# 14-3-3 protein epsilon isoform X1 (XP_001504337.1) in Equus caballus

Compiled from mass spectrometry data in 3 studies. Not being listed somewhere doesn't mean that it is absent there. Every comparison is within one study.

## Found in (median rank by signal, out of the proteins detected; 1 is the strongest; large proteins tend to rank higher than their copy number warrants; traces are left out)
conceptus — rank 50 of 730 (1 study)
gluteal muscle — rank 160 of 310 (1 study)

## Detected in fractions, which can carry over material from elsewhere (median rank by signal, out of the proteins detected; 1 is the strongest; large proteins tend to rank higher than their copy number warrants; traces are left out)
uterine fluid, extracellular vesicles — rank 62 of 950 (1 study)